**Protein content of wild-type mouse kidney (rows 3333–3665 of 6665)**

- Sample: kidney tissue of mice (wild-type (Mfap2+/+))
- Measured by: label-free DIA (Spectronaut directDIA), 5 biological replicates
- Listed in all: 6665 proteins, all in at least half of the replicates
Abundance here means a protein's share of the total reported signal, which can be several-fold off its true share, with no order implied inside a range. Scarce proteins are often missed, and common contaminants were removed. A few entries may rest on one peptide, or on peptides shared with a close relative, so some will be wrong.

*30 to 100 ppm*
- Abcb1a – ATP-dependent translocase ABCB1
- Akt1s1 – Proline-rich AKT1 substrate 1
- Atp7a – Copper-transporting ATPase 1
- Atpaf1 – ATP synthase mitochondrial F1 complex assembly factor 1
- Brcc3 – Lys-63-specific deubiquitinase BRCC36
- Calcrl – Calcitonin gene-related peptide type 1 receptor
- Calml4 – Calmodulin-like protein 4
- Casp8 – Caspase-8
- Ccdc134 – Coiled-coil domain-containing protein 134
- Ccdc93 – Coiled-coil domain-containing protein 93
- Cdc123 – Translation initiation factor eIF2 assembly protein
- Cdv3 – Protein CDV3
- Chordc1 – Cysteine and histidine-rich domain-containing protein 1
- Cldn8 – Claudin-8
- Cmtm4 – CKLF-like MARVEL transmembrane domain-containing protein 4
- Cnnm2 – Metal transporter CNNM2
- Cnot7 – CCR4-NOT transcription complex subunit 7
- Cnp – 2',3'-cyclic-nucleotide 3'-phosphodiesterase
- Creg1 – Protein CREG1
- Csnk1g3 – Casein kinase I isoform gamma-3
- Cwf19l1 – CWF19-like protein 1
- Dars2 – Aspartate--tRNA ligase, mitochondrial
- Dpf2 – Zinc finger protein ubi-d4
- Ears2 – Nondiscriminating glutamyl-tRNA synthetase EARS2, mitochondrial
- Eef1e1 – Eukaryotic translation elongation factor 1 epsilon-1
- Elmo2 – Engulfment and cell motility protein 2
- Emb – Embigin
- Emc8 – ER membrane protein complex subunit 8
- Fabp7 – Fatty acid-binding protein, brain
- Fbn1 – Fibrillin-1
- Fermt1 – Fermitin family homolog 1
- Fhod1 – FH1/FH2 domain-containing protein 1
- Fnbp1 – Formin-binding protein 1
- Gadd45gip1 – Large ribosomal subunit protein mL64
- Gamt – Guanidinoacetate N-methyltransferase
- Gapdhs – Glyceraldehyde-3-phosphate dehydrogenase, testis-specific
- Gga1 – ADP-ribosylation factor-binding protein GGA1
- Golga3 – Golgin subfamily A member 3
- Golt1b – Vesicle transport protein GOT1B
- Guf1 – Translation factor Guf1, mitochondrial
- Hnmt – Histamine N-methyltransferase
- Hycc2 – Hyccin 2
- Itga5 – Integrin alpha-5
- Kdm1a – Lysine-specific histone demethylase 1A
- Man2c1 – Alpha-mannosidase 2C1
- Mmab – Corrinoid adenosyltransferase MMAB
- Mov10 – Putative helicase MOV-10
- mt-Nd2 – NADH-ubiquinone oxidoreductase chain 2
- Mtg1 – Mitochondrial ribosome-associated GTPase 1
- Mtmr2 – Phosphatidylinositol-3,5-bisphosphate 3-phosphatase MTMR2
- Mtnd1 – NADH-ubiquinone oxidoreductase chain 1
- Ncbp1 – Nuclear cap-binding protein subunit 1
- Nrbp1 – Nuclear receptor-binding protein
- Nub1 – NEDD8 ultimate buster 1
- Nuggc – Nuclear GTPase SLIP-GC
- Numb – Protein numb homolog
- Osbpl6 – Oxysterol-binding protein-related protein 6
- Pdia5 – Protein disulfide-isomerase A5
- Pigs – GPI-anchor transamidase component PIGS
- Polr3f – DNA-directed RNA polymerase III subunit RPC6
- Ppp1r37 – Protein phosphatase 1 regulatory subunit 37
- Ppp4r3a – Serine/threonine-protein phosphatase 4 regulatory subunit 3A
- Prss8 – Prostasin
- Ptgis – Prostacyclin synthase
- Pts – 6-pyruvoyl tetrahydrobiopterin synthase
- Rnps1 – RNA-binding protein with serine-rich domain 1
- Rpl19 – Large ribosomal subunit protein eL19
- S100a11 – Protein S100-A11
- Sart1 – U4/U6.U5 tri-snRNP-associated protein 1
- Sbf1 – Myotubularin-related protein 5
- Sf3b4 – Splicing factor 3B subunit 4
- Slc30a1 – Proton-coupled zinc antiporter SLC30A1
- Slc36a1 – Proton-coupled amino acid transporter 1
- Slc44a1 – Choline transporter-like protein 1
- Slc46a1 – Proton-coupled folate transporter
- Smarca4 – SWI/SNF-related matrix-associated actin-dependent regulator of chromatin subfamily A member 4
- Smarcb1 – SWI/SNF-related matrix-associated actin-dependent regulator of chromatin subfamily B member 1
- Srsf5 – Serine/arginine-rich splicing factor 5
- Stard5 – StAR-related lipid transfer protein 5
- Tktl2 – Transketolase-like protein 2
- Tmigd1 – Transmembrane and immunoglobulin domain-containing protein 1
- Tmtc3 – Protein O-mannosyl-transferase TMTC3
- Tmx2 – Thioredoxin-related transmembrane protein 2
- Ttc19 – Tetratricopeptide repeat protein 19, mitochondrial
- Ube2z – Ubiquitin-conjugating enzyme E2 Z
- Vps45 – Vacuolar protein sorting-associated protein 45
- Wars2 – Tryptophan--tRNA ligase, mitochondrial
- Wdr20 – WD repeat-containing protein 20

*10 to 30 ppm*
- Abcc1 – Multidrug resistance-associated protein 1
- Abcc6 – ATP-binding cassette sub-family C member 6
- Abcd1 – ATP-binding cassette sub-family D member 1
- Acot3 – Acyl-coenzyme A thioesterase 3
- Adck1 – AarF domain-containing protein kinase 1
- Ado – 2-aminoethanethiol dioxygenase
- Agpat1 – 1-acyl-sn-glycerol-3-phosphate acyltransferase alpha
- Agtrap – Type-1 angiotensin II receptor-associated protein
- Akt1 – RAC-alpha serine/threonine-protein kinase
- Ampd3 – AMP deaminase 3
- Anapc1 – Anaphase-promoting complex subunit 1
- Aqr – RNA helicase aquarius
- Arhgef18 – Rho guanine nucleotide exchange factor 18
- Arhgef2 – Rho guanine nucleotide exchange factor 2
- Arid1b – AT-rich interactive domain-containing protein 1B
- Arl10 – ADP-ribosylation factor-like protein 10
- Arxes1/Arxes2 – Adipocyte-related X-chromosome expressed sequence 1
- Atg16l1 – Autophagy-related protein 16-1
- Atg7 – Ubiquitin-like modifier-activating enzyme ATG7
- Atl2 – Atlastin-2
- Babam1 – BRISC and BRCA1-A complex member 1
- Bbs7 – BBSome complex member BBS7
- Bloc1s4 – Biogenesis of lysosome-related organelles complex 1 subunit 4
- Bnip3 – BCL2/adenovirus E1B 19 kDa protein-interacting protein 3
- Brk1 – Protein BRICK1
- C1galt1 – Glycoprotein-N-acetylgalactosamine 3-beta-galactosyltransferase 1
- C2cd2 – C2 domain-containing protein 2
- C5 – Complement C5
- C9 – Complement component C9
- Cadm4 – Cell adhesion molecule 4
- Camsap3 – Calmodulin-regulated spectrin-associated protein 3
- Caskin2 – Caskin-2
- Cbr2 – Carbonyl reductase [NADPH] 2
- Cc2d1b – Coiled-coil and C2 domain-containing protein 1B
- Cd2bp2 – CD2 antigen cytoplasmic tail-binding protein 2
- Cd38 – ADP-ribosyl cyclase/cyclic ADP-ribose hydrolase 1
- Cep170 – Centrosomal protein of 170 kDa
- Cfi – Complement factor I
- Cnot2 – CCR4-NOT transcription complex subunit 2
- Cog4 – Conserved oligomeric Golgi complex subunit 4
- Cog6 – Conserved oligomeric Golgi complex subunit 6
- Col12a1 – Collagen alpha-1(XII) chain
- Col4a2 – Collagen alpha-2(IV) chain
- Commd10 – COMM domain-containing protein 10
- Crym – Ketimine reductase mu-crystallin
- Csnk1d – Casein kinase I isoform delta
- Ctcf – Transcriptional repressor CTCF
- Ctsf – Cathepsin F
- Cyct – Cytochrome c, testis-specific
- Ddrgk1 – DDRGK domain-containing protein 1
- Ddx19a – ATP-dependent RNA helicase DDX19A
- Derl1 – Derlin-1
- Desi2 – Deubiquitinase DESI2
- Diablo – Diablo IAP-binding mitochondrial protein
- Dock7 – Dedicator of cytokinesis protein 7
- Dst – Dystonin
- Dtd1 – D-aminoacyl-tRNA deacylase 1
- Eif2b1 – Translation initiation factor eIF2B subunit alpha
- Elac2 – Zinc phosphodiesterase ELAC protein 2
- Elmo1 – Engulfment and cell motility protein 1
- Elp1 – Elongator complex protein 1
- Enpp6 – Glycerophosphocholine cholinephosphodiesterase ENPP6
- Epb42 – Protein 4.2
- Epn1 – Epsin-1
- Exoc1 – Exocyst complex component 1
- F2 – Prothrombin
- Fadd – FAS-associated death domain protein
- Fam136a – Protein FAM136A
- Fhl2 – Four and a half LIM domains protein 2
- Fnta – Protein farnesyltransferase/geranylgeranyltransferase type-1 subunit alpha
- Foxred1 – FAD-dependent oxidoreductase domain-containing protein 1
- Fscn1 – Fascin
- Fxn – Frataxin, mitochondrial
- Fyco1 – FYVE and coiled-coil domain-containing protein 1
- Gde1 – Glycerophosphodiester phosphodiesterase 1
- Ggt5 – Glutathione hydrolase 5 proenzyme
- Gnaq – Guanine nucleotide-binding protein G(q) subunit alpha
- Golga2 – Golgin subfamily A member 2
- Grb2 – Growth factor receptor-bound protein 2
- Gtf2a1 – Transcription initiation factor IIA subunit 1
- Gusb – Beta-glucuronidase
- Hbs1l – HBS1-like protein
- Hddc2 – 5'-deoxynucleotidase HDDC2
- Hook2 – Protein Hook homolog 2
- Hsdl1 – Inactive hydroxysteroid dehydrogenase-like protein 1
- Idnk – Probable gluconokinase
- Impdh1 – Inosine-5'-monophosphate dehydrogenase 1
- Irf2bpl – Probable E3 ubiquitin-protein ligase IRF2BPL
- Isoc2b – Isochorismatase domain-containing protein 2B
- Itga7 – Integrin alpha-7
- Itsn1 – Intersectin-1
- L1cam – Neural cell adhesion molecule L1
- Lclat1 – Lysocardiolipin acyltransferase 1
- Lemd2 – LEM domain-containing protein 2
- Lipa – Lysosomal acid lipase/cholesteryl ester hydrolase
- Lipt2 – Octanoyl-[acyl-carrier-protein]:protein N-octanoyltransferase LIPT2, mitochondrial
- Lmtk2 – Serine/threonine-protein kinase LMTK2
- Lrch4 – Leucine-rich repeat and calponin homology domain-containing protein 4
- Lrrc40 – Leucine-rich repeat-containing protein 40
- Lrrc8d – Volume-regulated anion channel subunit LRRC8D
- Lsm4 – U6 snRNA-associated Sm-like protein LSm4
- Lsm7 – U6 snRNA-associated Sm-like protein LSm7
- Map1b – Microtubule-associated protein 1B
- Map2 – Microtubule-associated protein 2
- Map2k3 – Dual specificity mitogen-activated protein kinase kinase 3
- Mcfd2 – Multiple coagulation factor deficiency protein 2 homolog
- Met – Hepatocyte growth factor receptor
- Mfn1 – Mitofusin-1
- Micu2 – Calcium uptake protein 2, mitochondrial
- Mocs2 – Molybdopterin synthase sulfur carrier subunit
- Mon2 – Protein MON2 homolog
- Morf4l2 – Mortality factor 4-like protein 2
- Mras – Ras-related protein M-Ras
- Mrpl2 – Large ribosomal subunit protein uL2m
- Mrpl48 – Large ribosomal subunit protein mL48
- Mrpl54 – Large ribosomal subunit protein mL54
- Mrps18b – Small ribosomal subunit protein mS40
- Mrps34 – Small ribosomal subunit protein mS34
- Mrto4 – mRNA turnover protein 4 homolog
- Msrb2 – Methionine-R-sulfoxide reductase B2, mitochondrial
- Mtm1 – Myotubularin
- Mto1 – 5-taurinomethyluridine-[tRNA] synthase subunit MTO1, mitochondrial
- Mul1 – Mitochondrial ubiquitin ligase activator of NFKB 1
- Myef2 – Myelin expression factor 2
- Ngly1 – Peptide-N(4)-(N-acetyl-beta-glucosaminyl)asparagine amidase
- Niban2 – Protein Niban 2
- Ninj1 – Ninjurin-1
- Nudcd2 – NudC domain-containing protein 2
- Odr4 – Protein odr-4 homolog
- Ormdl1 – ORM1-like protein 1
- Oxr1 – Oxidation resistance protein 1
- Pabpn1 – Polyadenylate-binding protein 2
- Pcmtd1 – Protein-L-isoaspartate O-methyltransferase domain-containing protein 1
- Pcyox1 – Prenylcysteine oxidase 1
- Pde2a – cGMP-dependent 3',5'-cyclic phosphodiesterase
- Pde4c – 3',5'-cyclic-AMP phosphodiesterase 4C
- Pef1 – Peflin
- Pex1 – Peroxisomal ATPase PEX1
- Pex5 – Peroxisomal targeting signal 1 receptor
- Pgap1 – GPI inositol-deacylase
- Pi4kb – Phosphatidylinositol 4-kinase beta
- Piezo1 – Piezo-type mechanosensitive ion channel component 1
- Pik3c2a – Phosphatidylinositol 4-phosphate 3-kinase C2 domain-containing subunit alpha
- Pik3r1 – Phosphatidylinositol 3-kinase regulatory subunit alpha
- Pikfyve – 1-phosphatidylinositol 3-phosphate 5-kinase
- Pla2g4a – Cytosolic phospholipase A2
- Plcd1 – 1-phosphatidylinositol 4,5-bisphosphate phosphodiesterase delta-1
- Plek – Pleckstrin
- Pnn – Pinin
- Polr1d – DNA-directed RNA polymerases I and III subunit RPAC2
- Polr2d – DNA-directed RNA polymerase II subunit RPB4
- Pon3 – Serum paraoxonase/lactonase 3
- Ppil1 – Peptidyl-prolyl cis-trans isomerase-like 1
- Ppp1ca – Serine/threonine-protein phosphatase PP1-alpha catalytic subunit
- Ppp1r12c – Protein phosphatase 1 regulatory subunit 12C
- Ppp6c – Serine/threonine-protein phosphatase 6 catalytic subunit
- Prdx4 – Peroxiredoxin-4
- Prkca – Protein kinase C alpha type
- Prkra – Interferon-inducible double-stranded RNA-dependent protein kinase activator A
- Prom2 – Prominin-2
- Prpf40a – Pre-mRNA-processing factor 40 homolog A
- Ptgs1 – Prostaglandin G/H synthase 1
- Pth1r – Parathyroid hormone/parathyroid hormone-related peptide receptor
- Q9DAY5 – UPF0669 protein C6orf120 homolog
- Qrsl1 – Glutamyl-tRNA(Gln) amidotransferase subunit A, mitochondrial
- Rab3gap1 – Rab3 GTPase-activating protein catalytic subunit
- Rae1 – mRNA export factor
- Rbm12 – RNA-binding protein 12
- Rdh13 – Retinol dehydrogenase 13
- Rgn – Regucalcin
- Rhcg – Ammonium transporter Rh type C
- Rmc1 – Regulator of MON1-CCZ1 complex
- Rnf11 – RING finger protein 11
- Rnf185 – E3 ubiquitin-protein ligase RNF185
- Rpap3 – RNA polymerase II-associated protein 3
- Rpl36a – Large ribosomal subunit protein eL42
- Safb – Scaffold attachment factor B1
- Sar1a – Small COPII coat GTPase SAR1A
- Sars2 – Serine--tRNA ligase, mitochondrial
- Saysd1 – SAYSvFN domain-containing protein 1
- Scamp2 – Secretory carrier-associated membrane protein 2
- Sdc1 – Syndecan-1
- Septin8 – Septin-8
- Sf3b5 – Splicing factor 3B subunit 5
- Sgta – Small glutamine-rich tetratricopeptide repeat-containing protein alpha
- Sh3gl2 – Endophilin-A1
- Shroom4 – Protein Shroom4
- Slc16a7 – Monocarboxylate transporter 2
- Slc22a5 – Organic cation/carnitine transporter 2
- Slc25a33 – Solute carrier family 25 member 33
- Slc4a2 – Anion exchange protein 2
- Slc9a3 – Sodium/hydrogen exchanger 3
- Sltm – SAFB-like transcription modulator
- Smad1 – Mothers against decapentaplegic homolog 1
- Smim5 – Small integral membrane protein 5
- Snapin – SNARE-associated protein Snapin
- Snu13 – NHP2-like protein 1
- Spta1 – Spectrin alpha chain, erythrocytic 1
- Stmn1 – Stathmin
- Stx8 – Syntaxin-8
- Svil – Supervillin
- Synj1 – Synaptojanin-1
- Synrg – Synergin gamma
- Sypl2 – Synaptophysin-like protein 2
- Tacc1 – Transforming acidic coiled-coil-containing protein 1
- Tango2 – Transport and Golgi organization 2 homolog
- Tbc1d4 – TBC1 domain family member 4
- TCAIM – T-cell activation inhibitor, mitochondrial
- Tcf20 – Transcription factor 20
- Timm21 – Mitochondrial import inner membrane translocase subunit Tim21
- Timmdc1 – Complex I assembly factor TIMMDC1, mitochondrial
- Tjp3 – Tight junction protein ZO-3
- Tmem87b – Transmembrane protein 87B
- Tnc – Tenascin
- Trim2 – Tripartite motif-containing protein 2
- Trim32 – E3 ubiquitin-protein ligase TRIM32
- Triobp – TRIO and F-actin-binding protein
- Ttc39c – Tetratricopeptide repeat protein 39C
- Txlna – Alpha-taxilin
- Ube2a – Ubiquitin-conjugating enzyme E2 A
- Ube2e1/Ube2e3/Ube2e2 – Ubiquitin-conjugating enzyme E2 E1
- Ube2g1 – Ubiquitin-conjugating enzyme E2 G1
- Ube2j1 – Ubiquitin-conjugating enzyme E2 J1
- Ube4b – Ubiquitin conjugation factor E4 B
- Ubqln1 – Ubiquilin-1
- Ufsp1 – Ufm1-specific protease 1
- Ufsp2 – Ufm1-specific protease 2
- Uprt – Uracil phosphoribosyltransferase homolog
- Uqcr11 – Cytochrome b-c1 complex subunit 10
- Urm1 – Ubiquitin-related modifier 1
- Usp19 – Ubiquitin carboxyl-terminal hydrolase 19
- Utp25 – U3 small nucleolar RNA-associated protein 25 homolog
- Vma22 – Vacuolar ATPase assembly protein VMA22
- Vps18 – Vacuolar protein sorting-associated protein 18 homolog
- Vps37a – Vacuolar protein sorting-associated protein 37A
- Wasl – Actin nucleation-promoting factor WASL
- Wdr5 – WD repeat-containing protein 5
- Wdr72 – WD repeat-containing protein 72
- Xab2 – Pre-mRNA-splicing factor SYF1
- Xpo5 – Exportin-5
- Xrn1 – 5'-3' exoribonuclease 1
- Zc2hc1a – Zinc finger C2HC domain-containing protein 1A
- Znfx1 – NFX1-type zinc finger-containing protein 1
- Znrf2 – E3 ubiquitin-protein ligase ZNRF2
- Zranb2 – Zinc finger Ran-binding domain-containing protein 2